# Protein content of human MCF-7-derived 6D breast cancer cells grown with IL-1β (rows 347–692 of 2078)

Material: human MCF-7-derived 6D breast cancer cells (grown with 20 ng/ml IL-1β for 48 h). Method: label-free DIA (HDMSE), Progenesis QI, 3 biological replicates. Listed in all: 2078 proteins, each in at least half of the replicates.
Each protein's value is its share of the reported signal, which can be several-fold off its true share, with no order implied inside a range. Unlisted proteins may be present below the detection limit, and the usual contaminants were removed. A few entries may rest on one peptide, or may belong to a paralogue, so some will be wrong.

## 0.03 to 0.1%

| gene | description |
| --- | --- |
| A0A3B3IS11 | Histone H2A |
| A0A3B3IS95 | L-lactate dehydrogenase |
| A0A590UJB1 | Contactin-associated protein-like 4 |
| A0A7I2V2H3 | Proteasome subunit alpha type |
| ABCA13 | ATP-binding cassette sub-family A member 13 |
| ACLY | ATP-citrate synthase |
| AIFM1 | Apoptosis inducing factor mitochondria associated 1 |
| AKAP9 | A-kinase anchor protein 9 |
| ALDH18A1 | Delta-1-pyrroline-5-carboxylate synthase |
| ALDOB | Fructose-bisphosphate aldolase |
| ANK2 | Ankyrin-2 |
| ANKLE2 | Ankyrin repeat and LEM domain-containing protein 2 |
| ANKRD26 | Ankyrin repeat domain-containing protein 26 |
| ANKRD36 | Ankyrin repeat domain-containing protein 36A |
| ANXA1 | Annexin A1 |
| ANXA4 | Annexin A4 |
| AP1G1 | AP-1 complex subunit gamma-1 |
| APEX1 | DNA repair nuclease/redox regulator APEX1 |
| APMAP | Adipocyte plasma membrane-associated protein |
| APRT | Adenine phosphoribosyltransferase |
| AQR | RNA helicase aquarius |
| ARPC4 | Actin-related protein 2/3 complex subunit 4 |
| ARPC4-TTLL3 | Actin-related protein 2/3 complex subunit 4 |
| ASH1L | Histone-lysine N-methyltransferase ASH1L |
| ATAD2B | ATPase family AAA domain-containing protein 2B |
| ATP1A1 | Sodium/potassium-transporting ATPase subunit alpha-1 |
| ATP5F1C | ATP synthase F(1) complex subunit gamma, mitochondrial |
| BCOR | BCL-6 corepressor |
| BIRC6 | Dual E2 ubiquitin-conjugating enzyme/E3 ubiquitin-protein ligase BIRC6 |
| BLTP1 | Bridge-like lipid transfer protein family member 1 |
| BLVRB | Flavin reductase (NADPH) |
| BZW1 | eIF5-mimic protein 2 |
| CACYBP | Calcyclin-binding protein |
| CAD | CAD protein |
| CALM1 | Calmodulin-1 |
| CALM3 | Calmodulin-3 |
| CAPN1 | Calpain-1 catalytic subunit |
| CAPZA1 | F-actin-capping protein subunit alpha-1 |
| CAPZB | F-actin-capping protein subunit beta |
| CCDC144A | Coiled-coil domain containing 144A |
| CCDC144CP | Putative coiled-coil domain-containing protein 144C |
| CCDC7 | Coiled-coil domain-containing protein 7 |
| CCDC88A | Coiled-coil domain containing 88A |
| CENPE | Centromere-associated protein E |
| CEP162 | Centrosomal protein of 162 kDa |
| CEP290 | Centrosomal protein 290 |
| CFAP47 | Cilia- and flagella-associated protein 47 |
| CGN | Cingulin |
| CHD6 | Chromodomain-helicase-DNA-binding protein 6 |
| CHD7 | DNA helicase |
| CHD8 | Chromodomain-helicase-DNA-binding protein 8 |
| CHD9 | Chromodomain-helicase-DNA-binding protein 9 |
| CIT | Citron Rho-interacting kinase |
| CKAP5 | Cytoskeleton-associated protein 5 |
| CLIC1 | Chloride intracellular channel protein 1 |
| CLIP1 | CAP-Gly domain-containing linker protein 1 |
| CNTNAP4 | Contactin-associated protein-like 4 |
| CNTRL | Centriolin |
| COPA | Coatomer subunit alpha |
| COPB1 | Coatomer subunit beta |
| COPB2 | Coatomer subunit beta' |
| COX4I1 | Cytochrome c oxidase subunit 4 isoform 1, mitochondrial |
| CRABP1 | Cellular retinoic acid-binding protein 1 |
| CROCC | Rootletin |
| CS | Citrate synthase |
| CSDE1 | Cold shock domain-containing protein E1 |
| CSTB | Cystatin-B |
| CTNNA1 | Catenin alpha-1 |
| DDB1 | DNA damage-binding protein 1 |
| DDX21 | Nucleolar RNA helicase 2 |
| DDX39A | ATP-dependent RNA helicase DDX39A |
| DDX39B | Spliceosome RNA helicase DDX39B |
| DDX3X | ATP-dependent RNA helicase DDX3X |
| DDX3Y | ATP-dependent RNA helicase DDX3Y |
| DDX46 | RNA helicase |
| DDX6 | Probable ATP-dependent RNA helicase DDX6 |
| DEK | Protein DEK |
| DMD | Dystrophin |
| DNAH11 | Dynein axonemal heavy chain 11 |
| DNAH14 | Dynein axonemal heavy chain 14 |
| DNAH17 | Dynein axonemal heavy chain 17 |
| DNAH2 | Dynein axonemal heavy chain 2 |
| DNAH6 | Dynein axonemal heavy chain 6 |
| DNAH7 | Dynein axonemal heavy chain 7 |
| DNAJA1 | DnaJ homolog subfamily A member 1 |
| DOP1B | Protein DOP1B |
| ECHS1 | Enoyl-CoA hydratase, mitochondrial |
| EFCAB6 | EF-hand calcium-binding domain-containing protein 6 |
| EFTUD2 | 116 kDa U5 small nuclear ribonucleoprotein component |
| EIF2S1 | Eukaryotic translation initiation factor 2 subunit 1 |
| EIF2S3 | Eukaryotic translation initiation factor 2 subunit 3 |
| EIF3A | Eukaryotic translation initiation factor 3 subunit A |
| EIF3B | Eukaryotic translation initiation factor 3 subunit B |
| EIF4G1 | Eukaryotic translation initiation factor 4 gamma 1 |
| EIF4G2 | Eukaryotic translation initiation factor 4 gamma 2 |
| EIF4G3 | Eukaryotic translation initiation factor 4 gamma 3 |
| EIF5A2 | Eukaryotic translation initiation factor 5A |
| EIF5AL1 | Eukaryotic translation initiation factor 5A-1-like |
| EPRS1 | Bifunctional glutamate/proline--tRNA ligase |
| ERO1A | ERO1-like protein alpha |
| ERP29 | Endoplasmic reticulum resident protein 29 |
| ESYT1 | Extended synaptotagmin-1 |
| ETFA | Electron transfer flavoprotein subunit alpha, mitochondrial |
| F8 | Coagulation factor VIII |
| FAM120A | Constitutive coactivator of PPAR-gamma-like protein 1 |
| FANCM | Fanconi anemia group M protein |
| FH | Fumarate hydratase, mitochondrial |
| FLNC | Filamin-C |
| FRYL | Protein furry homolog-like |
| FUBP1 | Far upstream element binding protein 1 |
| FUS | RNA-binding protein FUS |
| G3BP1 | G3BP stress granule assembly factor 1 |
| GBF1 | Golgi-specific brefeldin A-resistance guanine nucleotide exchange factor 1 |
| GCN1 | Stalled ribosome sensor GCN1 |
| GDI1 | Rab GDP dissociation inhibitor alpha |
| GFAP | Glial fibrillary acidic protein |
| GOLGA4 | Golgi autoantigen_ golgin subfamily a_ 4_ isoform CRA_a |
| GOT2 | Aspartate aminotransferase, mitochondrial |
| GPD2 | Glycerol-3-phosphate dehydrogenase, mitochondrial |
| GSR | Glutathione reductase, mitochondrial |
| GTF2IRD2 | GTF2I repeat domain containing 2 |
| H0YGG7 | ADP-ribosylation factor 1 |
| H1-1 | Histone H1.1 |
| H1-10 | Histone H1.10 |
| H1-6 | Histone H1t |
| H2AC1 | Histone H2A type 1-A |
| H2AC21 | Histone H2A type 2-B |
| H2AX | Histone H2AX |
| H2AZ2 | Histone H2A.V |
| H2BC1 | Histone H2B type 1-A |
| H2BK1 | Histone H2B type 2-K1 |
| H3BN98 | 40S ribosomal protein S15a |
| HADH | Hydroxyacyl-coenzyme A dehydrogenase, mitochondrial |
| HADHB | Trifunctional enzyme subunit beta_ mitochondrial |
| HDLBP | Vigilin |
| HECTD1 | E3 ubiquitin-protein ligase |
| HERC1 | Probable E3 ubiquitin-protein ligase HERC1 |
| HNRNPA0 | Heterogeneous nuclear ribonucleoprotein A0 |
| HNRNPAB | Heterogeneous nuclear ribonucleoprotein A/B |
| HNRNPCL1 | Heterogeneous nuclear ribonucleoprotein C-like 1 |
| HNRNPCL2 | Heterogeneous nuclear ribonucleoprotein C-like 2 |
| HNRNPCL3 | Heterogeneous nuclear ribonucleoprotein C-like 3 |
| HNRNPD | Heterogeneous nuclear ribonucleoprotein D |
| HNRNPH3 | Heterogeneous nuclear ribonucleoprotein H3 |
| HNRNPR | Heterogeneous nuclear ribonucleoprotein R |
| HPRT1 | Hypoxanthine-guanine phosphoribosyltransferase |
| HSD17B10 | 3-hydroxyacyl-CoA dehydrogenase type-2 |
| HSD17B4 | Hydroxysteroid 17-beta dehydrogenase 4 |
| HSP90B2P | Putative endoplasmin-like protein |
| HSPE1-MOB4 | 10 kDa heat shock protein_ mitochondrial |
| HUWE1 | E3 ubiquitin-protein ligase HUWE1 |
| HYDIN | Hydrocephalus-inducing protein homolog |
| ILF2 | Interleukin enhancer binding factor 2 |
| IMMT | MICOS complex subunit MIC60 |
| IMPDH1 | Inosine monophosphate dehydrogenase 1 |
| IQGAP2 | IQ motif containing GTPase activating protein 2 |
| IQSEC2 | IQ motif and Sec7 domain ArfGEF 2 |
| ITSN1 | Intersectin-1 |
| J3QQQ9 | Large ribosomal subunit protein uL24 |
| K7EKS7 | Large ribosomal subunit protein eL22 |
| KALRN | Kalirin |
| KDM5A | Lysine-specific demethylase 5A |
| KDM5B | Lysine-specific demethylase 5B |
| KIF3B | Kinesin-like protein KIF3B |
| KMT2D | [histone H3]-lysine(4) N-methyltransferase |
| KPNB1 | Importin subunit beta-1 |
| KRT7 | Keratin, type II cytoskeletal 7 |
| KYNU | Kynureninase |
| LARP1 | La-related protein 1 |
| LARS1 | leucine--tRNA ligase |
| LASP1 | LIM and SH3 protein 1 |
| LDHAL6B | L-lactate dehydrogenase A-like 6B |
| LDHB | L-lactate dehydrogenase |
| LDHC | L-lactate dehydrogenase |
| LGALS3 | Galectin-3 |
| LMO7 | LIM domain 7 |
| LRRC59 | Leucine-rich repeat-containing protein 59 |
| MAP2 | Microtubule-associated protein |
| MAP4 | Microtubule-associated protein |
| MATR3 | Matrin 3 |
| MCM6 | DNA replication licensing factor MCM6 |
| MED12L | Mediator complex subunit 12L |
| MICAL2 | [F-actin]-monooxygenase MICAL2 |
| MPRIP | Myosin phosphatase Rho interacting protein |
| MT-CO2 | Cytochrome c oxidase subunit 2 |
| MYH11 | Myosin-11 |
| MYH13 | Myosin-13 |
| MYH14 | Myosin-14 |
| NCAPG | Condensin complex subunit 3 |
| NEB | Nebulin |
| NIN | Ninein |
| NPEPPSL1 | Puromycin-sensitive aminopeptidase-like protein |
| NQO1 | NAD(P)H dehydrogenase [quinone] 1 |
| NRXN1 | Neurexin-1 |
| NUDC | Nuclear migration protein nudC |
| NUMA1 | Nuclear mitotic apparatus protein 1 |
| NUP210 | Nuclear pore membrane glycoprotein 210 |
| OAT | Ornithine aminotransferase, mitochondrial |
| OBSCN | Obscurin |
| OLA1 | Obg-like ATPase 1 |
| OSBPL8 | Oxysterol-binding protein-related protein 8 |
| PABPC3 | Polyadenylate-binding protein 3 |
| PABPC4 | Polyadenylate-binding protein |
| PAICS | Bifunctional phosphoribosylaminoimidazole carboxylase/phosphoribosylaminoimidazole succinocarboxamide synthetase |
| PAK2 | Serine/threonine-protein kinase PAK 2 |
| PAPSS2 | Bifunctional 3'-phosphoadenosine 5'-phosphosulfate synthase 2 |
| PARK7 | Parkinson disease protein 7 |
| PCBP3 | Poly(rC)-binding protein 3 |
| PDCD6IP | Programmed cell death 6-interacting protein |
| PDXK | Pyridoxal kinase |
| PHGDH | D-3-phosphoglycerate dehydrogenase |
| PNP | Purine nucleoside phosphorylase |
| PPA2 | Inorganic pyrophosphatase 2, mitochondrial |
| PPIAL4F | Peptidyl-prolyl cis-trans isomerase A-like 4F |
| PRDX3 | Thioredoxin-dependent peroxide reductase, mitochondrial |
| PREX2 | Phosphatidylinositol 3,4,5-trisphosphate-dependent Rac exchanger 2 protein |
| PRKCSH | Glucosidase 2 subunit beta |
| PRPF19 | Pre-mRNA-processing factor 19 |
| PRPF40A | Pre-mRNA processing factor 40 homolog A |
| PSMA2 | Proteasome subunit alpha type |
| PSMA3 | Proteasome subunit alpha type-3 |
| PSMA6 | Proteasome subunit alpha type |
| PSMB1 | Proteasome subunit beta type-1 |
| PSMB4 | Proteasome subunit beta type-4 |
| PSMB5 | Proteasome subunit beta type-5 |
| PSMC3 | Proteasome 26S subunit_ ATPase 3 |
| PSMD12 | 26S proteasome non-ATPase regulatory subunit 12 |
| PSMD13 | 26S proteasome non-ATPase regulatory subunit 13 |
| PSMD2 | 26S proteasome non-ATPase regulatory subunit 2 |
| PTBP2 | Polypyrimidine tract-binding protein 2 |
| PTBP3 | Polypyrimidine tract-binding protein 3 |
| PTGES3 | Prostaglandin E synthase 3 |
| PTPRS | Receptor-type tyrosine-protein phosphatase S |
| PYGB | Glycogen phosphorylase, brain form |
| RAB11A | Ras-related protein Rab-11A |
| RAB11B | Ras-related protein Rab-11B |
| RAB12 | RAB12_ member RAS oncogene family |
| RAB14 | Ras-related protein Rab-14 |
| RAB2A | Ras-related protein Rab-2A |
| RAB30 | Ras-related protein Rab-30 |
| RAB33B | RAB33B_ member RAS oncogene family |
| RAB37 | Ras-related protein Rab-37 |
| RAB39A | Ras-related protein Rab-39A |
| RAB39B | Ras-related protein Rab-39B |
| RAB3A | Ras-related protein Rab-3A |
| RAB3B | Ras-related protein Rab-3B |
| RAB3C | Ras-related protein Rab-3C |
| RAB3D | Ras-related protein Rab-3D |
| RAB3GAP2 | RAB3 GTPase activating non-catalytic protein subunit 2 |
| RAB43 | RAB43_ member RAS oncogene family |
| RAB4A | Ras-related protein Rab-4A |
| RAB4B | Ras-related protein Rab-4B |
| RAB5C | Ras-related protein Rab-5C |
| RAB6A | Ras-related protein Rab-6A |
| RAB6B | Ras-related protein Rab-6B |
| RAP2C | Ras-related protein Rap-2c |
| RARS1 | Arginine--tRNA ligase, cytoplasmic |
| RBBP4 | Histone-binding protein RBBP4 |
| RBBP7 | Histone-binding protein RBBP7 |
| RBM14 | RNA-binding protein 14 |
| RBMX | RNA-binding motif protein, X chromosome |
| RBMXL1 | RNA binding motif protein, X-linked-like-1 |
| RNF123 | E3 ubiquitin-protein ligase RNF123 |
| RNF213 | E3 ubiquitin-protein ligase RNF213 |
| RPL10 | Large ribosomal subunit protein uL16 |
| RPL11 | Large ribosomal subunit protein uL5 |
| RPL13AP3 | Putative ribosomal protein uL13-like |
| RPL17 | Large ribosomal subunit protein uL22 |
| RPL17-C18orf32 | Large ribosomal subunit protein uL22 |
| RPL19 | Large ribosomal subunit protein eL19 |
| RPL21 | Large ribosomal subunit protein eL21 |
| RPL23 | Large ribosomal subunit protein uL14 |
| RPL24 | Ribosomal protein L24 |
| RPL26L1 | Large ribosomal subunit protein uL24 |
| RPL27 | Large ribosomal subunit protein eL27 |
| RPL27A | Large ribosomal subunit protein uL15 |
| RPL31 | Large ribosomal subunit protein eL31 |
| RPN2 | Dolichyl-diphosphooligosaccharide--protein glycosyltransferase subunit 2 |
| RPS10 | Small ribosomal subunit protein eS10 |
| RPS10-NUDT3 | diphosphoinositol-polyphosphate diphosphatase |
| RPS11 | Ribosomal protein S11 |
| RPS14 | Small ribosomal subunit protein uS11 |
| RPS16 | Small ribosomal subunit protein uS9 |
| RPSA | Small ribosomal subunit protein uS2 |
| RPSA2 | Small ribosomal subunit protein uS2B |
| RTTN | Rotatin |
| RUVBL1 | RuvB-like 1 |
| RYR3 | Ryanodine receptor 3 |
| S100A11 | Protein S100-A11 |
| SART1 | U4/U6.U5 tri-snRNP-associated protein 1 |
| SDHA | Succinate dehydrogenase [ubiquinone] flavoprotein subunit_ mitochondrial |
| SEC22B | Vesicle-trafficking protein SEC22b |
| SELENBP1 | Methanethiol oxidase |
| SERBP1 | SERPINE1 mRNA-binding protein 1 |
| SETX | Probable helicase senataxin |
| SLC25A24 | Mitochondrial adenyl nucleotide antiporter SLC25A24 |
| SLC25A31 | ADP/ATP translocase 4 |
| SLC25A4 | ADP/ATP translocase 1 |
| SMG1 | Serine/threonine-protein kinase SMG1 |
| SNRNP200 | U5 small nuclear ribonucleoprotein 200 kDa helicase |
| SOD1 | Superoxide dismutase [Cu-Zn] |
| SPG11 | SPG11 vesicle trafficking associated_ spatacsin |
| SPTA1 | Spectrin alpha chain, erythrocytic 1 |
| SPTAN1 | Spectrin alpha chain, non-erythrocytic 1 |
| SPTBN1 | Spectrin beta chain, non-erythrocytic 1 |
| SRSF6 | Serine/arginine-rich splicing factor 6 |
| ST13 | Hsc70-interacting protein |
| ST13P5 | Putative protein FAM10A5 |
| STARD9 | StAR-related lipid transfer protein 9 |
| STIP1 | Stress-induced-phosphoprotein 1 |
| STMN1 | Stathmin |
| STON2 | Stonin-2 |
| SUB1 | Activated RNA polymerase II transcriptional coactivator p15 |
| SYN1 | Synapsin-1 |
| TAF15 | TATA-binding protein-associated factor 2N |
| TARS3 | Threonine--tRNA ligase 2, cytoplasmic |
| TCP1 | T-complex protein 1 subunit alpha |
| TDRD7 | Tudor domain-containing protein 7 |
| TEX15 | Testis-expressed protein 15 |
| TMPO | Lamina-associated polypeptide 2, isoform alpha |
| TOP1 | DNA topoisomerase 1 |
| TPM2 | Tropomyosin beta chain |
| TRIM28 | Transcription intermediary factor 1-beta |
| TRIP11 | Thyroid receptor-interacting protein 11 |
| TRPM1 | Transient receptor potential cation channel subfamily M member 1 |
| TRRAP | Transformation/transcription domain-associated protein |
| TUBAL3 | Tubulin alpha chain-like 3 |
| TXN | Thioredoxin |
| TXNRD1 | Thioredoxin reductase 1, cytoplasmic |
| UBR4 | E3 ubiquitin-protein ligase UBR4 |
| UNC13B | Unc-13 homolog B |
| USP14 | Ubiquitin carboxyl-terminal hydrolase 14 |
| USP9X | Ubiquitin carboxyl-terminal hydrolase 9X |
| UTRN | Utrophin |
| VN1R5 | Vomeronasal type-1 receptor 5 |
| VPS13B | Intermembrane lipid transfer protein VPS13B |
| VPS13D | Intermembrane lipid transfer protein VPS13D |
| WDR1 | WD repeat-containing protein 1 |
| WDR81 | WD repeat-containing protein 81 |
| XPO1 | Exportin-1 |
| YBX1 | Y-box-binding protein 1 |
| YBX3 | Y-box-binding protein 3 |
| ZGRF1 | 5'-3' DNA helicase ZGRF1 |

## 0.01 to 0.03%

| gene | protein |
| --- | --- |
| DARS1 | Aspartate--tRNA ligase, cytoplasmic |
| HNRNPDL | Heterogeneous nuclear ribonucleoprotein D-like |
| UGP2 | UTP--glucose-1-phosphate uridylyltransferase |